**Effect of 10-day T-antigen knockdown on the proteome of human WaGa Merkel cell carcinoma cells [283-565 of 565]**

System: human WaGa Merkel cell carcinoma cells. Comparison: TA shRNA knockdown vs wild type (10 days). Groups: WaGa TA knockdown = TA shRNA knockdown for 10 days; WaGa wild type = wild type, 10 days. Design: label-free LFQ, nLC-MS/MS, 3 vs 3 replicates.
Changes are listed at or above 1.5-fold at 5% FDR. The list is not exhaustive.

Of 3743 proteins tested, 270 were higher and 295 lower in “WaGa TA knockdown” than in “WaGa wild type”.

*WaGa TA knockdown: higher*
* MPPED2  1.7x, 3/3 agree
* HID1  1.7x, 3/3 agree
* ZNF385A  1.7x, 3/3 agree
* TOM1L2  1.7x, 3/3 agree
* PLA2G15  1.7x, 3/3 agree
* UBE2R2  1.7x, 3/3 agree
* GSN  1.7x, 3/3 agree
* HK1  1.7x, 3/3 agree
* ATG9A  1.7x, 3/3 agree
* WDFY1  1.7x, 3/3 agree
* MECP2  1.7x, 3/3 agree
* WDR3  1.7x, 3/3 agree
* KRT18  1.7x, 3/3 agree
* WASHC5  1.7x, 3/3 agree
* ERGIC1  1.7x, 3/3 agree
* MAVS  1.7x, 3/3 agree
* MT-ND1  1.7x, 3/3 agree
* HEATR1  1.7x, 3/3 agree
* METTL14  1.7x, 3/3 agree
* PRXL2A  1.7x, 3/3 agree
* ENPP4  1.7x, 3/3 agree
* FAHD1  1.7x, 3/3 agree
* HP1BP3  1.7x, 3/3 agree
* MTFR1L  1.7x, 3/3 agree
* NIPSNAP1  1.7x, 3/3 agree
* CST3  1.7x, 2/2 agree
* POP7  1.7x, 3/3 agree
* CDC42BPB  1.7x, 3/3 agree
* PITRM1  1.7x, 3/3 agree
* FDXR  1.7x, 3/3 agree
* DLAT  1.6x, 3/3 agree
* FLAD1  1.6x, 3/3 agree
* KRT19  1.6x, 3/3 agree
* ERCC2  1.6x, 3/3 agree
* ARSB  1.6x, 3/3 agree
* CTSD  1.6x, 3/3 agree
* GNAQ  1.6x, 3/3 agree
* IDH3A  1.6x, 3/3 agree
* UBFD1  1.6x, 3/3 agree
* ARL8A  1.6x, 3/3 agree
* PEX11B  1.6x, 3/3 agree
* LYPLA2  1.6x, 3/3 agree
* DCPS  1.6x, 3/3 agree
* SEPHS2  1.6x, 3/3 agree
* AGPAT2  1.6x, 3/3 agree
* SCO1  1.6x, 3/3 agree
* SLC25A4  1.6x, 3/3 agree
* GDAP1  1.6x, 3/3 agree
* GATD1  1.6x, 3/3 agree
* HEBP2  1.6x, 3/3 agree
* RIOX1  1.6x, 3/3 agree
* TRIP12  1.6x, 3/3 agree
* SCARB2  1.6x, 3/3 agree
* SYT1  1.6x, 3/3 agree
* CIRBP  1.6x, 3/3 agree
* HIBADH  1.6x, 3/3 agree
* HSD17B8  1.6x, 3/3 agree
* PURA  1.6x, 3/3 agree
* GDE1  1.6x, 3/3 agree
* XRCC4  1.6x, 3/3 agree
* RBFOX1  1.6x, 3/3 agree
* ACOX1  1.6x, 3/3 agree
* MRPL28  1.6x, 3/3 agree
* ATP8A2  1.6x, 3/3 agree
* SEPHS1  1.6x, 3/3 agree
* NBEA  1.6x, 3/3 agree
* SIRT5  1.6x, 3/3 agree
* DDA1  1.6x, 3/3 agree
* TBL3  1.6x, 3/3 agree
* LMNA  1.6x, 3/3 agree
* GCFC2  1.6x, 2/2 agree
* BAG1  1.6x, 3/3 agree
* MECR  1.6x, 3/3 agree
* INTS2  1.6x, 3/3 agree
* CSTF3  1.6x, 3/3 agree
* RBM15B  1.6x, 3/3 agree
* KDM3B  1.6x, 3/3 agree
* GSTZ1  1.6x, 3/3 agree
* GNS  1.6x, 3/3 agree
* RCOR2  1.6x, 3/3 agree
* COMT  1.6x, 3/3 agree
* DPP6  1.6x, 3/3 agree
* SLC25A15  1.5x, 3/3 agree
* DMAC2L  1.5x, 3/3 agree
* MRPS34  1.5x, 3/3 agree
* MAU2  1.5x, 2/2 agree
* ERF  1.5x, 3/3 agree
* INTS10  1.5x, 3/3 agree
* CCAR2  1.5x, 3/3 agree
* HDGFL3  1.5x, 3/3 agree
* AK1  1.5x, 3/3 agree
* ABHD16A  1.5x, 3/3 agree
* DCP1A  1.5x, 3/3 agree
* CACNA2D1  1.5x, 3/3 agree
* INTS1  1.5x, 3/3 agree
* SLC25A20  1.5x, 3/3 agree
* NFASC  1.5x, 3/3 agree
* ARL6IP5  1.5x, 3/3 agree
* MYG1  1.5x, 3/3 agree
* LYPLA1  1.5x, 3/3 agree
* MTHFD1L  1.5x, 3/3 agree
* HDHD2  1.5x, 3/3 agree
* INTS5  1.5x, 3/3 agree
* LARP4B  1.5x, 3/3 agree
* ECHS1  1.5x, 3/3 agree
* ACAD8  1.5x, 3/3 agree
* SLC25A12  1.5x, 3/3 agree
* WDR36  1.5x, 3/3 agree
* ATP5F1A  1.5x, 3/3 agree
* PSMD5  1.5x, 3/3 agree
* AK3  1.5x, 3/3 agree
* SNX12  1.5x, 3/3 agree
* CTBP1  1.5x, 3/3 agree
* ACSL1  1.5x, 3/3 agree
* CTDP1  1.5x, 3/3 agree
* PCID2  1.5x, 3/3 agree
* INTS3  1.5x, 3/3 agree
* SPRYD4  1.5x, 3/3 agree
* PTMA  1.5x, 3/3 agree
* FTL  1.5x, 3/3 agree
* ATP6V0A1  1.5x, 3/3 agree
* GAA  1.5x, 3/3 agree
* SHC1  1.5x, 3/3 agree
* APOOL  1.5x, 3/3 agree
* LTA4H  1.5x, 3/3 agree
* TPPP3  1.5x, 3/3 agree
* FTSJ3  1.5x, 3/3 agree
* SETD1A  1.5x, 3/3 agree
* BCS1L  1.5x, 3/3 agree

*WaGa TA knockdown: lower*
* RANBP1  1.9x, 3/3 agree
* PAICS  1.9x, 3/3 agree
* SERBP1  1.8x, 3/3 agree
* LZIC  1.8x, 3/3 agree
* DCK  1.8x, 3/3 agree
* SLC35E1  1.8x, 3/3 agree
* TMTC3  1.8x, 3/3 agree
* SEPTIN3  1.8x, 3/3 agree
* MCM7  1.8x, 3/3 agree
* FAM20B  1.8x, 3/3 agree
* RPS21  1.8x, 3/3 agree
* ELAVL3  1.8x, 3/3 agree
* CNPY3  1.8x, 3/3 agree
* NUDC  1.8x, 3/3 agree
* CDV3  1.8x, 3/3 agree
* TMA16  1.8x, 3/3 agree
* TPP2  1.8x, 3/3 agree
* RAB8A  1.8x, 3/3 agree
* TTI1  1.8x, 3/3 agree
* GCLC  1.8x, 3/3 agree
* ACTN4  1.8x, 3/3 agree
* GGCT  1.8x, 3/3 agree
* CBS  1.8x, 3/3 agree
* RTN4  1.8x, 3/3 agree
* HIP1  1.8x, 3/3 agree
* OAT  1.8x, 3/3 agree
* HSPA2  1.8x, 3/3 agree
* NUDT1  1.8x, 3/3 agree
* EIF1AD  1.8x, 2/2 agree
* RNASEH2A  1.8x, 3/3 agree
* MYL6B  1.8x, 3/3 agree
* TFB1M  1.8x, 2/2 agree
* POLE  1.7x, 2/2 agree
* FLNB  1.7x, 3/3 agree
* GLUL  1.7x, 3/3 agree
* MSH6  1.7x, 3/3 agree
* HMGCS1  1.7x, 3/3 agree
* OXA1L  1.7x, 3/3 agree
* DDX21  1.7x, 3/3 agree
* DSCC1  1.7x, 3/3 agree
* ALDH16A1  1.7x, 3/3 agree
* OLA1  1.7x, 3/3 agree
* INF2  1.7x, 3/3 agree
* ERC1  1.7x, 3/3 agree
* PRKCSH  1.7x, 3/3 agree
* MAP4K4/MINK1  1.7x, 3/3 agree
* NAP1L4  1.7x, 3/3 agree
* GNAI3  1.7x, 3/3 agree
* LRPPRC  1.7x, 3/3 agree
* RPL37A  1.7x, 3/3 agree
* DHCR24  1.7x, 3/3 agree
* MSH2  1.7x, 3/3 agree
* RABGGTA  1.7x, 3/3 agree
* GRSF1  1.7x, 3/3 agree
* NAA10  1.7x, 3/3 agree
* PRPS1  1.7x, 3/3 agree
* SLC1A5  1.7x, 3/3 agree
* LSG1  1.7x, 3/3 agree
* EDF1  1.7x, 3/3 agree
* LSR  1.7x, 3/3 agree
* ANXA4  1.7x, 3/3 agree
* COMMD10  1.7x, 3/3 agree
* KHK  1.7x, 3/3 agree
* IPO5  1.7x, 3/3 agree
* RPS4Y1  1.7x, 3/3 agree
* TMEM165  1.7x, 2/2 agree
* UGT8  1.7x, 2/2 agree
* TMEM245  1.7x, 3/3 agree
* BCKDK  1.7x, 3/3 agree
* MMGT1  1.6x, 3/3 agree
* AP2A1  1.6x, 3/3 agree
* GSPT1  1.6x, 3/3 agree
* CCT5  1.6x, 3/3 agree
* MYL12A/MYL12B/MYL9  1.6x, 3/3 agree
* JPT2  1.6x, 3/3 agree
* TXNDC9  1.6x, 3/3 agree
* EEF2  1.6x, 3/3 agree
* CNBP  1.6x, 3/3 agree
* TOMM34  1.6x, 3/3 agree
* TAGLN3  1.6x, 3/3 agree
* ATP1B3  1.6x, 3/3 agree
* HS2ST1  1.6x, 3/3 agree
* M6PR  1.6x, 3/3 agree
* PDCD5  1.6x, 3/3 agree
* RPL30  1.6x, 3/3 agree
* SCAMP2  1.6x, 3/3 agree
* IPO9  1.6x, 3/3 agree
* DBI  1.6x, 3/3 agree
* GMPS  1.6x, 3/3 agree
* ERP29  1.6x, 3/3 agree
* FDPS  1.6x, 3/3 agree
* HSPH1  1.6x, 3/3 agree
* RNASEH2B  1.6x, 3/3 agree
* MGAT2  1.6x, 3/3 agree
* TELO2  1.6x, 3/3 agree
* CALU  1.6x, 3/3 agree
* PSPH  1.6x, 3/3 agree
* TM9SF4  1.6x, 3/3 agree
* MYL6  1.6x, 3/3 agree
* CLIC1  1.6x, 3/3 agree
* ITGB1  1.6x, 3/3 agree
* TPM3  1.6x, 3/3 agree
* PA2G4  1.6x, 3/3 agree
* IMPDH2  1.6x, 3/3 agree
* PDXDC1  1.6x, 3/3 agree
* TWF1  1.6x, 3/3 agree
* NAA15  1.6x, 3/3 agree
* POLE3  1.6x, 3/3 agree
* METAP2  1.6x, 3/3 agree
* FRG1  1.6x, 3/3 agree
* RAP1A  1.6x, 3/3 agree
* ESYT2  1.6x, 3/3 agree
* ATG3  1.6x, 3/3 agree
* CCT3  1.6x, 3/3 agree
* ECHDC1  1.6x, 3/3 agree
* GLG1  1.6x, 3/3 agree
* NUP50  1.6x, 3/3 agree
* DTYMK  1.6x, 3/3 agree
* SYAP1  1.6x, 3/3 agree
* GORASP2  1.6x, 3/3 agree
* CCT4  1.6x, 3/3 agree
* NEFH  1.6x, 2/2 agree
* CCT7  1.6x, 3/3 agree
* SCML2  1.6x, 3/3 agree
* HMGN5  1.5x, 3/3 agree
* DDX47  1.5x, 3/3 agree
* MMP14  1.5x, 2/2 agree
* DNM1  1.5x, 3/3 agree
* DTD1  1.5x, 3/3 agree
* MVD  1.5x, 3/3 agree
* ZNF830  1.5x, 3/3 agree
* ERO1A  1.5x, 3/3 agree
* SUMF2  1.5x, 3/3 agree
* GLMN  1.5x, 3/3 agree
* EIF2S2  1.5x, 3/3 agree
* GPHN  1.5x, 3/3 agree
* GDI2  1.5x, 3/3 agree
* MAP1B  1.5x, 3/3 agree
* EPB41  1.5x, 3/3 agree
* TSR1  1.5x, 3/3 agree
* SWAP70  1.5x, 2/2 agree
* AKT1S1  1.5x, 3/3 agree
* IPO11  1.5x, 3/3 agree
* PHYHIPL  1.5x, 3/3 agree
* NUCB1  1.5x, 3/3 agree
* CCP110  1.5x, 3/3 agree
* BZW2  1.5x, 3/3 agree
* DENR  1.5x, 3/3 agree
* SMAD4  1.5x, 3/3 agree
* HBS1L  1.5x, 3/3 agree
* IPO8  1.5x, 3/3 agree
* NFATC2IP  1.5x, 3/3 agree
* VRK1  1.5x, 3/3 agree
* KLC2  1.5x, 3/3 agree